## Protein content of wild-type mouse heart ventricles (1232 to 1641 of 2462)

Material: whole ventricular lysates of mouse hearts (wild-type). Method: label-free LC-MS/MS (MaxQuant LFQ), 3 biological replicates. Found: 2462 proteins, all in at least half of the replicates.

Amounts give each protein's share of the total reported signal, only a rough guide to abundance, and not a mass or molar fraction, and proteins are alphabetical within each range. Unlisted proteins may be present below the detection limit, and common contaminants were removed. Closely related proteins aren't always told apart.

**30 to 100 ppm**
gene	description
Aamdc	Mth938 domain-containing protein
Abcc1	Multidrug resistance-associated protein 1
Abcd3	ATP-binding cassette sub-family D member 3
Abracl	Costars family protein ABRACL
Acacb	Acetyl-CoA carboxylase 2
Acad11	Acyl-CoA dehydrogenase family member 11
Ace	Angiotensin-converting enzyme
Acsf3	Malonate--CoA ligase ACSF3, mitochondrial
Actr1b	Beta-centractin
Adck1	AarF domain-containing protein kinase 1
Add1	Alpha-adducin
Adh1	Alcohol dehydrogenase 1
Agpat3	1-acyl-sn-glycerol-3-phosphate acyltransferase gamma
Ahnak2	AHNAK nucleoprotein 2
Alyref/Alyref2	THO complex subunit 4
Anxa3	Annexin A3
Anxa4	Annexin A4
Ap2a2	AP-2 complex subunit alpha-2
Ap2m1	AP-2 complex subunit mu
Ap2s1	AP-2 complex subunit sigma
Apip	Methylthioribulose-1-phosphate dehydratase
Apmap	Adipocyte plasma membrane-associated protein
Apoc1	Apolipoprotein C-I
Apoc3	Apolipoprotein C-III
Apoh	Beta-2-glycoprotein 1
Arf5	ADP-ribosylation factor 5
Arhgdib	Rho GDP-dissociation inhibitor 2
Arl8b	ADP-ribosylation factor-like protein 8B
Arpc1a	Actin-related protein 2/3 complex subunit 1A
Arpc5l	Actin-related protein 2/3 complex subunit 5-like protein
Arpp19	cAMP-regulated phosphoprotein 19
As3mt	Arsenite methyltransferase
Aspn	Asporin
Atox1	Copper transport protein ATOX1
Atpaf2	ATP synthase mitochondrial F1 complex assembly factor 2
B2m	Beta-2-microglobulin
Bag6	Large proline-rich protein BAG6
Banf1	Barrier-to-autointegration factor
Bcs1l	Mitochondrial chaperone BCS1
Bgn	Biglycan
Blmh	Bleomycin hydrolase
Bpnt1	3'(2'),5'-bisphosphate nucleotidase 1
Bzw2	eIF5-mimic protein 1
C8b	Complement component C8 beta chain
Ca4	Carbonic anhydrase 4
Cab39	Calcium-binding protein 39
Cald1	Caldesmon 1
Calu	Calumenin
Camk2g	Calcium/calmodulin-dependent protein kinase type II subunit gamma
Capn1	Calpain-1 catalytic subunit
Cars2	Probable cysteine--tRNA ligase, mitochondrial
Cavin3	Caveolae-associated protein 3
Cbr2	Carbonyl reductase [NADPH] 2
Ccdc141	Coiled-coil domain-containing protein 141
Cd81	CD81 antigen
Cd93	Complement component C1q receptor
Cdc37	Hsp90 co-chaperone Cdc37
Cenpv	Centromere protein V
Cfb	Complement factor B
Ciapin1	Anamorsin
Clasp1	CLIP-associating protein 1
Clic5	Chloride intracellular channel protein 5
Clu	Clusterin
Cmc1	COX assembly mitochondrial protein homolog
Cmya5	Cardiomyopathy-associated protein 5
Cndp2	Cytosolic non-specific dipeptidase
Copb2	Coatomer subunit beta'
Cops4	COP9 signalosome complex subunit 4
Cops6	COP9 signalosome complex subunit 6
Cops7a	COP9 signalosome complex subunit 7a
Coq4	Ubiquinone biosynthesis protein COQ4 homolog, mitochondrial
Coro1a	Coronin-1A
Coro1c	Coronin-1C
Cpne3	Copine-3
Csnk2b	Casein kinase II subunit beta
Csrp1	Cysteine and glycine-rich protein 1
Cst3	Cystatin-C
Cyb5r1	NADH-cytochrome b5 reductase 1
Cygb	Cytoglobin
D2hgdh	D-2-hydroxyglutarate dehydrogenase, mitochondrial
Dag1	Dystroglycan 1
Dap3	Small ribosomal subunit protein mS29
Dcakd	Dephospho-CoA kinase domain-containing protein
Ddb1	DNA damage-binding protein 1
Ddost	Dolichyl-diphosphooligosaccharide--protein glycosyltransferase 48 kDa subunit
Ddx1	ATP-dependent RNA helicase DDX1
Ddx3x/D1Pas1	ATP-dependent RNA helicase DDX3X
Dnaja3	DnaJ homolog subfamily A member 3, mitochondrial
Dnajb4	DnaJ homolog subfamily B member 4
Dnm2	Dynamin-2
Dpysl3	Dihydropyrimidinase-related protein 3
Echdc1	Ethylmalonyl-CoA decarboxylase
Ecpas	Proteasome adapter and scaffold protein ECM29
Ecsit	Evolutionarily conserved signaling intermediate in Toll pathway, mitochondrial
Edf1	Endothelial differentiation-related factor 1
Efhd2	EF-hand domain-containing protein D2
Eif3d	Eukaryotic translation initiation factor 3 subunit D
Eif3e	Eukaryotic translation initiation factor 3 subunit E
Eif3h	Eukaryotic translation initiation factor 3 subunit H
Eif3i	Eukaryotic translation initiation factor 3 subunit I
Eif4g1	Eukaryotic translation initiation factor 4 gamma 1
Eif6	Eukaryotic translation initiation factor 6
Elavl1	ELAV-like protein 1
Esam	Endothelial cell-selective adhesion molecule
Esyt1	Extended synaptotagmin-1
Fars2	Phenylalanine--tRNA ligase, mitochondrial
Farsa	Phenylalanine--tRNA ligase alpha subunit
Fasn	Fatty acid synthase
Fbl	rRNA 2'-O-methyltransferase fibrillarin
Fbln5	Fibulin-5
Fbn1	Fibrillin-1
Fbp2	Fructose-1,6-bisphosphatase isozyme 2
Flnb	Filamin-B
Flot1	Flotillin-1
Fmo1	Flavin-containing monooxygenase 1
Fn3k	Fructosamine-3-kinase
Fxr1	RNA-binding protein FXR1
Gadd45gip1	Large ribosomal subunit protein mL64
Galk2	N-acetylgalactosamine kinase
Ganc	Neutral alpha-glucosidase C
Gatc	Glutamyl-tRNA(Gln) amidotransferase subunit C, mitochondrial
Gfm2	Ribosome-releasing factor 2, mitochondrial
Ghitm	Growth hormone-inducible transmembrane protein
Gimap4	GTPase IMAP family member 4
Gls	Glutaminase kidney isoform, mitochondrial
Gm56451	Predicted gene, 56451
Gmps	GMP synthase [glutamine-hydrolyzing]
Gna11	Guanine nucleotide-binding protein subunit alpha-11
Gpd2	Glycerol-3-phosphate dehydrogenase, mitochondrial
Grsf1	G-rich sequence factor 1
Gstm7	Glutathione S-transferase
Guf1	Translation factor Guf1, mitochondrial
H2-Q10	H-2 class I histocompatibility antigen, Q10 alpha chain
Hagh	Hydroxyacylglutathione hydrolase, mitochondrial
Hars1	Histidine--tRNA ligase, cytoplasmic
Hdhd5	Haloacid dehalogenase-like hydrolase domain-containing 5
Hmgn2	Non-histone chromosomal protein HMG-17
Hnrnpc	Heterogeneous nuclear ribonucleoproteins C1/C2
Hnrnpf	Heterogeneous nuclear ribonucleoprotein F
Hnrnpul2	Heterogeneous nuclear ribonucleoprotein U-like protein 2
Hopx	Homeodomain-only protein
Hp1bp3	Heterochromatin protein 1-binding protein 3
Hprt1	Hypoxanthine-guanine phosphoribosyltransferase
Hras	GTPase HRas
Hrg	Histidine-rich glycoprotein
Hspa12b	Heat shock 70 kDa protein 12B
Hspa4l	Heat shock 70 kDa protein 4L
Hyou1	Hypoxia up-regulated protein 1
Iars1	Isoleucine--tRNA ligase, cytoplasmic
Ide	Insulin-degrading enzyme
Igh	Igh protein
Ighg3	Ig gamma-3 chain C region
Ighm	Immunoglobulin heavy constant mu
Igkv1-135	Immunoglobulin kappa variable 1-135
Igkv6-17	Immunoglobulin kappa chain variable 6-17
Inpp5a	Inositol polyphosphate-5-phosphatase A
Iqgap1	Ras GTPase-activating-like protein IQGAP1
Isoc1	Isochorismatase domain-containing protein 1
Jpt1	Jupiter microtubule associated homolog 1
Kpna4	Importin subunit alpha-3
Lamp2	Lysosome-associated membrane glycoprotein 2
Lamtor1	Ragulator complex protein LAMTOR1
Lamtor5	Ragulator complex protein LAMTOR5
Lancl1	Glutathione S-transferase LANCL1
Lars2	Probable leucine--tRNA ligase, mitochondrial
Lclat1	Lysocardiolipin acyltransferase 1
Lman2	Vesicular integral-membrane protein VIP36
Lmnb2	Lamin-B2
Lrg1	Leucine-rich HEV glycoprotein
Lyrm7	Complex III assembly factor LYRM7
Maip1	m-AAA protease-interacting protein 1, mitochondrial
Map4	Microtubule-associated protein
Mapre2	Microtubule-associated protein RP/EB family member 2
Mapt	Microtubule-associated protein tau
Mat2a	S-adenosylmethionine synthase isoform type-2
Mcts1	Malignant T-cell-amplified sequence 1
Mcur1	Mitochondrial calcium uniporter regulator 1
Memo1	Protein MEMO1
Mfn1	Mitofusin-1
Mgst1	Microsomal glutathione S-transferase 1
Mipep	Mitochondrial intermediate peptidase
Mmab	Corrinoid adenosyltransferase MMAB
Mpp1	55 kDa erythrocyte membrane protein
Mrc1	Macrophage mannose receptor 1
Mrpl1	Large ribosomal subunit protein uL1m
Mrpl13	Large ribosomal subunit protein uL13m
Mrpl16	Large ribosomal subunit protein uL16m
Mrpl3	Large ribosomal subunit protein uL3m
Mrpl37	Large ribosomal subunit protein mL37
Mrpl4	Large ribosomal subunit protein uL4m
Mrpl45	Large ribosomal subunit protein mL45
Mrps2	Small ribosomal subunit protein uS2m
Mrps22	Small ribosomal subunit protein mS22
Mrps23	Small ribosomal subunit protein mS23
Mrps27	Small ribosomal subunit protein mS27
Mrps28	Small ribosomal subunit protein bS1m
Msrb3	Methionine-R-sulfoxide reductase B3, mitochondrial
Mtarc2	Mitochondrial amidoxime reducing component 2
Mtif2	Translation initiation factor IF-2, mitochondrial
Mtm1	Myotubularin
Myh11	Myosin-11
Myo18a	Unconventional myosin-XVIIIa
Mypn	Myopalladin
Nap1l1	Nucleosome assembly protein 1-like 1
Napa	Alpha-soluble NSF attachment protein
Naprt	Nicotinate phosphoribosyltransferase
Ndufaf2	NADH dehydrogenase [ubiquinone] 1 alpha subcomplex assembly factor 2
Nek7	Serine/threonine-protein kinase Nek7
Nherf2	Na(+)/H(+) exchange regulatory cofactor NHE-RF2
Nhlrc2	NHL repeat-containing protein 2
Nif3l1	NIF3-like protein 1
Nln	Neurolysin, mitochondrial
Nlrx1	NLR family member X1
Nme3	Nucleoside diphosphate kinase 3
Nono	Non-POU domain-containing octamer-binding protein
Npm1	Nucleophosmin
Nt5dc3	5'-nucleotidase domain-containing protein 3
Nudc	Nuclear migration protein nudC
Nudt2	Bis(5'-nucleosyl)-tetraphosphatase [asymmetrical]
Ogt	UDP-N-acetylglucosamine--peptide N-acetylglucosaminyltransferase 110 kDa subunit
Osbpl8	Oxysterol-binding protein-related protein 8
Oxsm	3-oxoacyl-[acyl-carrier-protein] synthase, mitochondrial
Pak2	Serine/threonine-protein kinase PAK 2
Pakap	Paralemmin A kinase anchor protein
Palmd	Palmdelphin
Pcbd2	Pterin-4-alpha-carbinolamine dehydratase 2
Pdcd6	Programmed cell death protein 6
Pdia4	Protein disulfide-isomerase A4
Pf4	Platelet factor 4
Pfdn2	Prefoldin subunit 2
Pgrmc2	Membrane-associated progesterone receptor component 2
Phyhd1	Phytanoyl-CoA dioxygenase domain-containing protein 1
Pin1	Peptidyl-prolyl cis-trans isomerase NIMA-interacting 1
Pitpna	Phosphatidylinositol transfer protein alpha isoform
Pkia	cAMP-dependent protein kinase inhibitor alpha
Plcd1	1-phosphatidylinositol 4,5-bisphosphate phosphodiesterase delta-1
Plin2	Perilipin-2
Podxl	Podocalyxin
Por	NADPH--cytochrome P450 reductase
Ppid	Peptidyl-prolyl cis-trans isomerase D
Ppox	Protoporphyrinogen oxidase
Ppp1ca	Serine/threonine-protein phosphatase PP1-alpha catalytic subunit
Ppp1r3a	Protein phosphatase 1 regulatory subunit 3A
Ppp2r5a	Serine/threonine-protein phosphatase 2A 56 kDa regulatory subunit alpha isoform
Ppp3ca	Protein phosphatase 3 catalytic subunit alpha
Prkab2	5'-AMP-activated protein kinase subunit beta-2
Prob1	Proline rich basic protein 1
Prodh	Proline dehydrogenase 1, mitochondrial
Psmb2	Proteasome subunit beta type-2
Psmb3	Proteasome subunit beta type-3
Psmb6	Proteasome subunit beta type-6
Psmd1	26S proteasome non-ATPase regulatory subunit 1
Psmd5	26S proteasome non-ATPase regulatory subunit 5
Psme2	Proteasome activator complex subunit 2
Ptgds	Prostaglandin-H2 D-isomerase
Ptma	Prothymosin alpha
Ptpa	Serine/threonine-protein phosphatase 2A activator
QNG1	Queuosine 5'-phosphate N-glycosylase/hydrolase
Rab10	Ras-related protein Rab-10
Rab12	Ras-related protein Rab-12
Rab21	Ras-related protein Rab-21
Rab35	Ras-related protein Rab-35
Rad23a	UV excision repair protein RAD23 homolog A
Rad23b	UV excision repair protein RAD23 homolog B
Ranbp1	Ran-specific GTPase-activating protein
Rbbp7	Histone-binding protein RBBP7
Rbm38/Rbm24	RNA-binding protein 38
Rbmxl1/Rbmx	RNA binding motif protein, X-linked-like-1
Rcsd1	CapZ-interacting protein
Rdx	Radixin
Rhoa	Transforming protein RhoA
Rhot1	Mitochondrial Rho GTPase 1
Rhot2	Mitochondrial Rho GTPase 2
Romo1	Reactive oxygen species modulator 1
Rpl13a	Large ribosomal subunit protein uL13
Rpl29	Large ribosomal subunit protein eL29
Rpl3	Large ribosomal subunit protein uL3
Rpl32	Large ribosomal subunit protein eL32
Rpl36	Large ribosomal subunit protein eL36
Rpl36a	Large ribosomal subunit protein eL42
Rpl37a	Large ribosomal subunit protein eL43
Rps15	Small ribosomal subunit protein uS19
Rps21	Small ribosomal subunit protein eS21
Rps23	Small ribosomal subunit protein uS12
Rps27	Small ribosomal subunit protein eS27
Rps29	Small ribosomal subunit protein uS14
Rrad	GTP-binding protein RAD
Rtn4	Reticulon-4
RTRAF	RNA transcription, translation and transport factor protein
S100a11	Protein S100-A11
Sacm1l	Phosphatidylinositol-3-phosphatase SAC1
Samhd1	Deoxynucleoside triphosphate triphosphohydrolase SAMHD1
Scamp1	Secretory carrier-associated membrane protein 1
Scarb2	Lysosome membrane protein 2
Sco2	Protein SCO2 homolog, mitochondrial
Scrn3	Secernin-3
Septin11/Septin6	Septin-11
Serbp1	SERPINE1 mRNA-binding protein 1
Serpinf2	Alpha-2-antiplasmin
Sfpq	Splicing factor, proline- and glutamine-rich
Sh3bgrl3	SH3 domain-binding glutamic acid-rich-like protein 3
Sh3glb1	Endophilin-B1
Smim20	Small integral membrane protein 20
Smtn	
Snd1	Staphylococcal nuclease domain-containing protein 1
Snrpd1	Small nuclear ribonucleoprotein Sm D1
Snrpd3	Small nuclear ribonucleoprotein Sm D3
Snx3	Sorting nexin-3
Spryd4	SPRY domain-containing protein 4
Sri	Sorcin
St13	Hsc70-interacting protein
Stoml2	Stomatin-like protein 2, mitochondrial
Strap	Serine-threonine kinase receptor-associated protein
Supv3l1	ATP-dependent RNA helicase SUPV3L1, mitochondrial
Svil	Supervillin
Syk	Tyrosine-protein kinase SYK
Synj2bp	Synaptojanin-2-binding protein
Tacc2	Transforming, acidic coiled-coil containing protein 2
Tamm41	Phosphatidate cytidylyltransferase, mitochondrial
Tardbp	TAR DNA-binding protein 43
Tfg	PB1 domain-containing protein
Tfrc	Transferrin receptor protein 1
Timm10	Mitochondrial import inner membrane translocase subunit Tim10
Timm17a	Mitochondrial import inner membrane translocase subunit Tim17-A
Timm21	Mitochondrial import inner membrane translocase subunit Tim21
Timm23	Mitochondrial import inner membrane translocase subunit Tim23
Timm29	Mitochondrial import inner membrane translocase subunit Tim29
Timmdc1	Complex I assembly factor TIMMDC1, mitochondrial
Tiprl	TIP41-like protein
Tmed2	Transmembrane emp24 domain-containing protein 2
Tmed4	Transmembrane emp24 domain-containing protein 4
Tmlhe	Trimethyllysine dioxygenase, mitochondrial
Tmod4	Tropomodulin-4
Tmpo	Lamina-associated polypeptide 2, isoforms beta/delta/epsilon/gamma
Tmx2	Thioredoxin-related transmembrane protein 2
Tnni3k	Serine/threonine-protein kinase TNNI3K
Tollip	Toll-interacting protein
Tom1	Target of Myb1 membrane trafficking protein
Tpd52l2	Tumor protein D54
Trim54	Tripartite motif-containing protein 54
Tsn	Translin
Tst	Thiosulfate sulfurtransferase
Tuba1a	Tubulin alpha-1A chain
Txnrd1	Thioredoxin reductase 1, cytoplasmic
U2af1	Splicing factor U2AF 35 kDa subunit
U2af2	Splicing factor U2AF 65 kDa subunit
Uba3	NEDD8-activating enzyme E1 catalytic subunit
Ubap2l	Ubiquitin-associated protein 2-like
Ube2m	NEDD8-conjugating enzyme Ubc12
Ubxn1	UBX domain-containing protein 1
Ufd1	Ubiquitin recognition factor in ER-associated degradation protein 1
Vars1	Valine--tRNA ligase
Vat1	Synaptic vesicle membrane protein VAT-1 homolog
Vps29	Vacuolar protein sorting-associated protein 29
Vps4a	Vacuolar protein sorting-associated protein 4A
Vtn	Vitronectin
Vwa5a	von Willebrand factor A domain-containing protein 5A
Xpnpep1	Xaa-Pro aminopeptidase 1
Yars2	Tyrosine--tRNA ligase, mitochondrial
Ywhaq	14-3-3 protein theta

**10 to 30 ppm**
symbol	name
Aars1	Alanine--tRNA ligase, cytoplasmic
Abcb10	ATP-binding cassette sub-family B member 10, mitochondrial
Abce1	ATP-binding cassette sub-family E member 1
Ap2b1	AP-2 complex subunit beta
Bcap31	B-cell receptor-associated protein 31
Bola3	BolA-like protein 3
Capg	Macrophage-capping protein
Capn2	Calpain-2 catalytic subunit
Chmp4b	Charged multivesicular body protein 4b
Dpt	Dermatopontin
Dtna	Dystrobrevin alpha
Eif3l	Eukaryotic translation initiation factor 3 subunit L
Etf1	Eukaryotic peptide chain release factor subunit 1
Fdx1	Adrenodoxin, mitochondrial
Fgf1	Fibroblast growth factor 1
H2-D1/H2-L	H-2 class I histocompatibility antigen, D-B alpha chain
Hmgb3	High mobility group protein B3
Hsd17b11	Estradiol 17-beta-dehydrogenase 11
Isca1	Iron-sulfur cluster assembly 1 homolog, mitochondrial
Lims1	LIM and senescent cell antigen-like-containing domain protein 1
Lrrc47	Leucine-rich repeat-containing protein 47
Mapk1	Mitogen-activated protein kinase 1
Mapkapk2	MAP kinase-activated protein kinase 2
Mapre1	Microtubule-associated protein RP/EB family member 1
Mcam	Cell surface glycoprotein MUC18
Mrpl39	Large ribosomal subunit protein mL39
Mrps7	Small ribosomal subunit protein uS7m
Mtap	S-methyl-5'-thioadenosine phosphorylase
Mup2	Major urinary protein 2
Nop56	Nucleolar protein 56
Nucb1	Nucleobindin-1
Pls3	Plastin-3
Ppp5c	Serine/threonine-protein phosphatase 5
Ppt1	Palmitoyl-protein thioesterase 1
Qki	KH domain-containing RNA-binding protein QKI
Sars1	Serine--tRNA ligase, cytoplasmic
Sec22b	Vesicle-trafficking protein SEC22b
Sf3a1	Splicing factor 3A subunit 1
Sgta	Small glutamine-rich tetratricopeptide repeat-containing protein alpha
Slc12a7	Solute carrier family 12 member 7
Slc25a51	Mitochondrial nicotinamide adenine dinucleotide transporter SLC25A51
Srsf2	Serine/arginine-rich splicing factor 2
Tmem126a	Transmembrane protein 126A
Trdn	Triadin
Txndc5	Thioredoxin domain-containing protein 5
Ubqln2	Ubiquilin-2
Uchl1	Ubiquitin carboxyl-terminal hydrolase isozyme L1
Uggt1	UDP-glucose:glycoprotein glucosyltransferase 1
Vps28	Vacuolar protein sorting-associated protein 28 homolog
Yars1	Tyrosine--tRNA ligase, cytoplasmic